== Cggbp1 (CGG triplet repeat-binding protein 1) in Cricetulus griseus [G3GYF2] ==

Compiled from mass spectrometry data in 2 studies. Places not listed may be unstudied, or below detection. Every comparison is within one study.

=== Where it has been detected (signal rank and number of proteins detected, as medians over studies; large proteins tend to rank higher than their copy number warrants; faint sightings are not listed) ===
- CHO-K1 cells; no. 2400 of 5500 (1 study)
- CHO-K1GS cells; no. 2900 of 4700 (1 study)

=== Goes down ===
- non-antibody-producing CHO-K1GS cells grown in shake-flask culture; stationary phase (168 h) vs exponential growth phase (96 h): 1.6x (n=4)